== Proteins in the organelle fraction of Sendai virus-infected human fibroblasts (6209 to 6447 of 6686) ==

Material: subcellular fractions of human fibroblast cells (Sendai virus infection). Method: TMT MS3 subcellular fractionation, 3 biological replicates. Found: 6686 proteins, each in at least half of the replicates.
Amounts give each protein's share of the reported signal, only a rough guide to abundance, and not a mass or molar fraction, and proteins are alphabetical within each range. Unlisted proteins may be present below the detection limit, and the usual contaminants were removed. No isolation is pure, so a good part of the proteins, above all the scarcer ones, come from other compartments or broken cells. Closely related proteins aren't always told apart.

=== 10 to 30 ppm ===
ABHD17B (Alpha/beta hydrolase domain-containing protein 17B): annotated in: cell membrane and recycling endosome membrane; ADCY6 (Adenylate cyclase type 6): annotated in: cell membrane and cell projection; ADSS1 (Adenylosuccinate synthetase isozyme 1): annotated in: cytoplasm; APTX (Aprataxin): annotated in: nucleus and nucleoplasm; ARK2N (Protein ARK2N): annotated in: nucleus; ARL2BP (ADP-ribosylation factor-like protein 2-binding protein): annotated in: cytoplasm and mitochondrion; ARNT (Aryl hydrocarbon receptor nuclear translocator): annotated in: nucleus; ASF1A (Histone chaperone ASF1A): annotated in: nucleus and chromosome; BAG4 (BAG family molecular chaperone regulator 4): annotated in: cytoplasm; BLTP2 (Bridge-like lipid transfer protein family member 2): annotated in: cell membrane and endoplasmic reticulum; BRCA2 (Breast cancer type 2 susceptibility protein): annotated in: nucleus and cytoplasm.
BRWD1 (Bromodomain and WD repeat-containing protein 1): annotated in: cytoplasm and nucleus; BUD13 (BUD13 homolog): annotated in: nucleus; C11orf98 (Uncharacterized protein C11orf98); CAMKK1 (Calcium/calmodulin-dependent protein kinase kinase 1): annotated in: cytoplasm and nucleus; CBLL1 (E3 ubiquitin-protein ligase Hakai): annotated in: nucleus and nucleoplasm; CCDC15 (Coiled-coil domain-containing protein 15): annotated in: cytoplasm and cytoskeleton; CDC6 (Cell division control protein 6 homolog): annotated in: nucleus and cytoplasm; CDKN1A (Cyclin-dependent kinase inhibitor 1): annotated in: cytoplasm and nucleus; CENPL (Centromere protein L): annotated in: nucleus and chromosome; CENPN (Centromere protein N): annotated in: nucleus and chromosome; CENPQ (Centromere protein Q): annotated in: nucleus and chromosome.
CENPU (Centromere protein U): annotated in: cytoplasm and nucleus; CIAO3 (Cytosolic iron-sulfur assembly component 3); CKB (Creatine kinase B-type): annotated in: cytoplasm and cytosol; CLOCK (Circadian locomoter output cycles protein kaput): annotated in: nucleus and cytoplasm; CYB5R4 (Cytochrome b5 reductase 4): annotated in: endoplasmic reticulum; DCAF15 (DDB1- and CUL4-associated factor 15); DHX40 (Probable ATP-dependent RNA helicase DHX40); DNPH1 (5-hydroxymethyl-dUMP N-hydrolase): annotated in: cytoplasm and nucleus; DPP8 (Dipeptidyl peptidase 8): annotated in: cytoplasm; DTWD1 (tRNA-uridine aminocarboxypropyltransferase 1): annotated in: nucleus; EFEMP1 (EGF-containing fibulin-like extracellular matrix protein 1): annotated in: secreted and extracellular space.
ERICH1 (Glutamate-rich protein 1); FADD (FAS-associated death domain protein): annotated in: cytoplasm; FAM118A (Protein FAM118A): annotated in: membrane; FLCN (Folliculin): annotated in: lysosome and cytoplasm; GMEB2 (Glucocorticoid modulatory element-binding protein 2): annotated in: nucleus and cytoplasm; GMNN (Geminin): annotated in: cytoplasm and nucleus; GTF2H3 (General transcription factor IIH subunit 3): annotated in: nucleus; GTF2H5 (General transcription factor IIH subunit 5): annotated in: nucleus and cytoplasm; HNMT (Histamine N-methyltransferase): annotated in: cytoplasm; HOXC11 (Homeobox protein Hox-C11): annotated in: nucleus; HSD3B7 (3 beta-hydroxysteroid dehydrogenase type 7): annotated in: endoplasmic reticulum.
IDS (Iduronate 2-sulfatase): annotated in: lysosome; KAT5 (Histone acetyltransferase KAT5): annotated in: nucleus and chromosome; KBTBD4 (Kelch repeat and BTB domain-containing protein 4); KDM5C (Lysine-specific demethylase 5C): annotated in: nucleus; LCOR (Ligand-dependent corepressor): annotated in: nucleus; LDB1 (LIM domain-binding protein 1): annotated in: nucleus; LRRC20 (Leucine-rich repeat-containing protein 20); MAFF (Transcription factor MafF): annotated in: nucleus; MBIP (MAP3K12-binding inhibitory protein 1): annotated in: nucleus and cytoplasm; MED6 (Mediator of RNA polymerase II transcription subunit 6): annotated in: nucleus; METTL5 (rRNA N(6)-adenosine-methyltransferase METTL5): annotated in: nucleus and presynapse.
MEX3D (RNA-binding protein MEX3D): annotated in: cytoplasm and nucleus; MIS18A (Protein Mis18-alpha): annotated in: nucleus and chromosome; MTFMT (Methionyl-tRNA formyltransferase, mitochondrial): annotated in: mitochondrion; N4BP2 (NEDD4-binding protein 2): annotated in: cytoplasm; NABP2 (SOSS complex subunit B1): annotated in: nucleus; NFKBIE (NF-kappa-B inhibitor epsilon): annotated in: cytoplasm; NGDN (Neuroguidin): annotated in: nucleus and nucleolus; NHEJ1 (Non-homologous end-joining factor 1): annotated in: nucleus and chromosome; NOPCHAP1 (NOP protein chaperone 1): annotated in: nucleus; NRDE2 (Nuclear exosome regulator NRDE2): annotated in: nucleus and nucleolus; NSMCE4A (Non-structural maintenance of chromosomes element 4 homolog A): annotated in: nucleus and chromosome.
NUDT19 (Acyl-coenzyme A diphosphatase NUDT19): annotated in: peroxisome; NUDT4 (Diphosphoinositol polyphosphate phosphohydrolase 2): annotated in: cytoplasm; ORC6 (Origin recognition complex subunit 6): annotated in: nucleus; PEX6 (Peroxisomal ATPase PEX6): annotated in: cytoplasm and cytosol; PHF8 (Histone lysine demethylase PHF8): annotated in: nucleus and nucleolus; PHLPP2 (PH domain leucine-rich repeat-containing protein phosphatase 2): annotated in: cytoplasm and membrane; POLD4 (DNA polymerase delta subunit 4): annotated in: nucleus; POLE2 (DNA polymerase epsilon subunit 2): annotated in: nucleus; POLI (DNA polymerase iota): annotated in: nucleus; POLR2I (DNA-directed RNA polymerase II subunit RPB9): annotated in: nucleus and nucleolus; POT1 (Protection of telomeres protein 1): annotated in: nucleus and chromosome.
POU2F1 (POU domain, class 2, transcription factor 1): annotated in: nucleus; PRIMPOL (DNA-directed primase/polymerase protein): annotated in: nucleus and mitochondrion; PRPS1L1 (Ribose-phosphate pyrophosphokinase 3); PRR5 (Proline-rich protein 5); PRTFDC1 (Phosphoribosyltransferase domain-containing protein 1); PTS (6-pyruvoyl tetrahydrobiopterin synthase); RABL2A (Rab-like protein 2A); RAMAC (RNA guanine-N7 methyltransferase activating subunit): annotated in: nucleus; REPIN1 (DNA-binding protein REPIN1): annotated in: nucleus and cytoplasm; RIC1 (Guanine nucleotide exchange factor subunit RIC1): annotated in: cytoplasm and cytosol; RLF (Zinc finger protein Rlf): annotated in: nucleus.
RRM2B (Ribonucleoside-diphosphate reductase subunit M2 B): annotated in: cytoplasm and nucleus; RSL24D1 (Probable ribosome biogenesis protein RLP24): annotated in: nucleus and nucleolus; RWDD2B (RWD domain-containing protein 2B); SAP30 (Histone deacetylase complex subunit SAP30): annotated in: nucleus; SELENOO (Protein adenylyltransferase SelO, mitochondrial): annotated in: mitochondrion; SGSM3 (Small G protein signaling modulator 3): annotated in: cytoplasm; SLC26A11 (Sodium-independent sulfate anion transporter): annotated in: cell membrane and lysosome; SLC7A6OS (Probable RNA polymerase II nuclear localization protein SLC7A6OS): annotated in: cytoplasm and nucleus; SNIP1 (Smad nuclear-interacting protein 1): annotated in: nucleus; SRSF8 (Serine/arginine-rich splicing factor 8): annotated in: nucleus; SUPT4H1 (Transcription elongation factor SPT4): annotated in: nucleus.
TEAD1 (Transcriptional enhancer factor TEF-1): annotated in: nucleus; TECPR1 (Tectonin beta-propeller repeat-containing protein 1): annotated in: cytoplasmic vesicle and autophagosome membrane; TMEM201 (Transmembrane protein 201): annotated in: nucleus and cytoplasm; TNFRSF19 (Tumor necrosis factor receptor superfamily member 19): annotated in: membrane; TRIM11 (E3 ubiquitin-protein ligase TRIM11): annotated in: cytoplasm and nucleus; TRIM41 (E3 ubiquitin-protein ligase TRIM41): annotated in: cytoplasm and nucleus; TRMT10A (tRNA methyltransferase 10 homolog A): annotated in: nucleus and nucleolus; TSSC4 (U5 small nuclear ribonucleoprotein TSSC4): annotated in: nucleus and cytoplasm; TTC39B (Tetratricopeptide repeat protein 39B); UBE2D1 (Ubiquitin-conjugating enzyme E2 D1): annotated in: cytoplasm; ULK1 (Serine/threonine-protein kinase ULK1): annotated in: cytoplasm and cytosol.
USP54 (Ubiquitin carboxyl-terminal hydrolase 54); WDR53 (WD repeat-containing protein 53); WDR83 (WD repeat domain-containing protein 83): annotated in: cytoplasm and lysosome; ZFX (Zinc finger X-chromosomal protein): annotated in: nucleus; ZNF24 (Zinc finger protein 24): annotated in: nucleus; ZNF346 (Zinc finger protein 346): annotated in: nucleus and nucleolus.

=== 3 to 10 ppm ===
ACD (Adrenocortical dysplasia protein homolog): annotated in: nucleus and chromosome; ACTR5 (Actin-related protein 5): annotated in: nucleus and cytoplasm; ACTR6 (Actin-related protein 6): annotated in: cytoplasm and cytoskeleton; ADAM23 (Disintegrin and metalloproteinase domain-containing protein 23): annotated in: cell membrane and secreted; ADNP2 (Activity-dependent neuroprotector homeobox protein 2): annotated in: nucleus; ANKRD40 (Ankyrin repeat domain-containing protein 40); ANKS3 (Ankyrin repeat and SAM domain-containing protein 3): annotated in: cell projection and cilium; ANXA3 (Annexin A3); APOBEC3F (DNA dC->dU-editing enzyme APOBEC-3F): annotated in: cytoplasm and p-body; ASB3 (Ankyrin repeat and SOCS box protein 3): annotated in: cytoplasm; ASH1L (Histone-lysine N-methyltransferase ASH1L): annotated in: nucleus and cell junction; ASXL2 (Putative Polycomb group protein ASXL2): annotated in: nucleus; ATG2A (Autophagy-related protein 2 homolog A): annotated in: preautophagosomal structure membrane and lipid droplet; B4GALT2 (Beta-1,4-galactosyltransferase 2): annotated in: Golgi; BCL7C (B-cell CLL/lymphoma 7 protein family member C); BCOR (BCL-6 corepressor): annotated in: nucleus; BICRA (BRD4-interacting chromatin-remodeling complex-associated protein): annotated in: nucleus; BRPF3 (Bromodomain and PHD finger-containing protein 3): annotated in: nucleus; BTBD10 (BTB/POZ domain-containing protein 10): annotated in: nucleus and cytoplasm; C1S (Complement C1s subcomponent): annotated in: secreted and cell surface; CCNL2 (Cyclin-L2): annotated in: nucleus and nucleoplasm; CDAN1 (Codanin-1): annotated in: cytoplasm and nucleus; CEP162 (Centrosomal protein of 162 kDa): annotated in: cytoplasm and cytoskeleton; CEP164 (Centrosomal protein of 164 kDa): annotated in: cytoplasm and cytoskeleton; CFAP36 (Cilia- and flagella-associated protein 36): annotated in: nucleus and cytoplasm; CHN1 (N-chimaerin); CHRAC1 (Chromatin accessibility complex protein 1): annotated in: nucleus; CLIC6 (Chloride intracellular channel protein 6): annotated in: cytoplasm and cell membrane; COQ5 (2-methoxy-6-polyprenyl-1,4-benzoquinol methylase, mitochondrial): annotated in: mitochondrion; CRTC3 (CREB-regulated transcription coactivator 3): annotated in: nucleus and cytoplasm.
DPY30 (Protein dpy-30 homolog): annotated in: nucleus and Golgi; ENOSF1 (Mitochondrial enolase superfamily member 1): annotated in: mitochondrion; EPC2 (Enhancer of polycomb homolog 2): annotated in: nucleus; ETV3 (ETS translocation variant 3): annotated in: nucleus; ETV6 (Transcription factor ETV6): annotated in: nucleus; FBXO42 (F-box only protein 42); FCF1 (rRNA-processing protein FCF1 homolog): annotated in: nucleus and nucleolus; FOXJ3 (Forkhead box protein J3): annotated in: nucleus; HDAC3 (Histone deacetylase 3): annotated in: nucleus and chromosome; HDAC4 (Histone deacetylase 4): annotated in: nucleus and cytoplasm; HMG20B (SWI/SNF-related matrix-associated actin-dependent regulator of chromatin subfamily E member 1-related): annotated in: nucleus and chromosome; IP6K1 (Inositol hexakisphosphate kinase 1): annotated in: cytoplasm and nucleus; IRAK1 (Interleukin-1 receptor-associated kinase 1): annotated in: cytoplasm and nucleus; ITGB1BP1 (Integrin beta-1-binding protein 1): annotated in: nucleus and cytoplasm; ITPKC (Inositol-trisphosphate 3-kinase C): annotated in: nucleus and cytoplasm; KANSL3 (KAT8 regulatory NSL complex subunit 3): annotated in: nucleus and mitochondrion; KHDC4 (KH homology domain-containing protein 4): annotated in: nucleus and cytoplasm; KLF16 (Krueppel-like factor 16): annotated in: nucleus; KLHDC10 (Kelch domain-containing protein 10): annotated in: nucleus and cytoplasm; KLHL42 (Kelch-like protein 42): annotated in: cytoplasm and cytoskeleton; LENG9 (Leukocyte receptor cluster member 9); LETM2 (LETM1 domain-containing protein LETM2, mitochondrial): annotated in: mitochondrion; MAFG (Transcription factor MafG): annotated in: nucleus; MAP4K2 (Mitogen-activated protein kinase kinase kinase kinase 2): annotated in: cytoplasm and basolateral cell membrane; MCRS1 (Microspherule protein 1): annotated in: nucleus and nucleolus; MED22 (Mediator of RNA polymerase II transcription subunit 22): annotated in: nucleus; MED31 (Mediator of RNA polymerase II transcription subunit 31): annotated in: nucleus; MEN1 (Menin): annotated in: nucleus; MSL1 (Male-specific lethal 1 homolog): annotated in: nucleus and nucleoplasm; MSL3 (MSL complex subunit 3): annotated in: nucleus.
MTF2 (Metal-response element-binding transcription factor 2): annotated in: nucleus; MYH16 (Putative uncharacterized protein MYH16); MYOM1 (Myomesin-1): annotated in: cytoplasm and myofibril; NAB1 (NGFI-A-binding protein 1): annotated in: nucleus; NME6 (Nucleoside diphosphate kinase 6); NOMO1 (BOS complex subunit NOMO1): annotated in: endoplasmic reticulum; NR2F2 (COUP transcription factor 2): annotated in: nucleus; NR4A3 (Nuclear receptor subfamily 4 group A member 3): annotated in: nucleus; NUAK2 (NUAK family SNF1-like kinase 2); NUDT3 (Diphosphoinositol polyphosphate phosphohydrolase 1): annotated in: cytoplasm and nucleus; OAS1 (2'-5'-oligoadenylate synthase 1): annotated in: cytoplasm and mitochondrion; OBSCN (Obscurin): annotated in: cytoplasm and myofibril; OTOGL (Otogelin-like protein): annotated in: secreted; PBX2 (Pre-B-cell leukemia transcription factor 2): annotated in: nucleus; PHF21A (PHD finger protein 21A): annotated in: nucleus; PIAS1 (E3 SUMO-protein ligase PIAS1): annotated in: nucleus and pml body; PLEKHA1 (Pleckstrin homology domain-containing family A member 1): annotated in: cytoplasm and cell membrane; PPOX (Protoporphyrinogen oxidase): annotated in: mitochondrion; PPP1R11 (E3 ubiquitin-protein ligase PPP1R11); PPP4C (Serine/threonine-protein phosphatase 4 catalytic subunit): annotated in: cytoplasm and nucleus; PRDM10 (PR domain zinc finger protein 10): annotated in: nucleus; PRMT7 (Protein arginine N-methyltransferase 7): annotated in: cytoplasm and cytosol; PRR14 (Proline-rich protein 14): annotated in: chromosome and nucleus; PUSL1 (tRNA pseudouridine synthase-like 1); RANBP10 (Ran-binding protein 10): annotated in: cytoplasm and cytosol; RBMX2 (RNA-binding motif protein, X-linked 2): annotated in: nucleus; RNF126 (E3 ubiquitin-protein ligase RNF126): annotated in: cytoplasm and nucleus; SERPINB9 (Serpin B9): annotated in: cytoplasm; SH3RF3 (E3 ubiquitin-protein ligase SH3RF3); SLC25A17 (Peroxisomal membrane protein PMP34): annotated in: cytoplasm and peroxisome.
SLFN14 (Protein SLFN14): annotated in: nucleus; SMPDL3A (Cyclic GMP-AMP phosphodiesterase SMPDL3A): annotated in: secreted; SP2 (Transcription factor Sp2): annotated in: nucleus; SPAG7 (Sperm-associated antigen 7): annotated in: nucleus; SSU72 (RNA polymerase II subunit A C-terminal domain phosphatase SSU72): annotated in: nucleus and cytoplasm; SUPT20H (Transcription factor SPT20 homolog): annotated in: nucleus; SYNGAP1 (Ras/Rap GTPase-activating protein SynGAP); TAF10 (Transcription initiation factor TFIID subunit 10): annotated in: nucleus; TAF5L (TAF5-like RNA polymerase II p300/CBP-associated factor-associated factor 65 kDa subunit 5L): annotated in: nucleus; TARS3 (Threonine--tRNA ligase 2, cytoplasmic): annotated in: cytoplasm and nucleus; TCF4 (Transcription factor 4): annotated in: nucleus; TFAP4 (Transcription factor AP-4): annotated in: nucleus; THBS3 (Thrombospondin-3); TNRC18 (Trinucleotide repeat-containing gene 18 protein); TP53RK (EKC/KEOPS complex subunit TP53RK): annotated in: cytoplasm and nucleus; TPRN (Taperin): annotated in: cell projection and stereocilium; TSC22D2 (TSC22 domain family protein 2); TSPAN3 (Tetraspanin-3): annotated in: membrane; TSPYL1 (Testis-specific Y-encoded-like protein 1): annotated in: nucleus and nucleolus; TSTD2 (Thiosulfate sulfurtransferase/rhodanese-like domain-containing protein 2); TWIST1 (Twist-related protein 1): annotated in: nucleus; UBN2 (Ubinuclein-2); USP18 (Ubl carboxyl-terminal hydrolase 18): annotated in: cytoplasm and nucleus; UTP23 (rRNA-processing protein UTP23 homolog): annotated in: nucleus and nucleolus; XYLB (Xylulose kinase); ZCCHC2 (Zinc finger CCHC domain-containing protein 2); ZFAND2B (AN1-type zinc finger protein 2B): annotated in: endoplasmic reticulum; ZFTA (Zinc finger translocation-associated protein); ZHX2 (Zinc fingers and homeoboxes protein 2): annotated in: nucleus; ZNF22 (Zinc finger protein 22): annotated in: nucleus.
ZNF579 (Zinc finger protein 579): annotated in: nucleus; ZNF618 (Zinc finger protein 618): annotated in: nucleus and chromosome; ZNRF2 (E3 ubiquitin-protein ligase ZNRF2): annotated in: endosome membrane and lysosome.